tex (Protein tex), Bordetella pertussis [Q45388]

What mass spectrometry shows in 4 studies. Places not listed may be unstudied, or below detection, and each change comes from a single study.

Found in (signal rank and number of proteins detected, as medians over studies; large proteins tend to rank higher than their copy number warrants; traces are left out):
cultured cells [#710 of 1500 (4 studies, 640 to 900)]

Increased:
iron-depleted vs iron-replete medium, hfq mutant [Bordetella pertussis Tohama I cultured in Steiner-Scholte medium]: 2.6-fold (n=4)

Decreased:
hfq deletion vs wild type, both in iron-replete medium [Bordetella pertussis Tohama I cultured in Steiner-Scholte medium]: 4-fold (n=4)
iron-depleted vs iron-replete medium, wild type [Bordetella pertussis Tohama I cultured in Steiner-Scholte medium]: 2.3-fold (n=4)
JN1 rplN 5'-UTR mutant vs wild type [Bordetella pertussis Tohama I bacterial cells grown in Stainer-Scholte medium]: 4.6-fold (n=3)
JN1 rplN 5'-UTR mutant vs wild type [TCA-precipitated culture supernatant of Bordetella pertussis Tohama I grown in Stainer-Scholte medium]: quantified only in Wild type (n=3)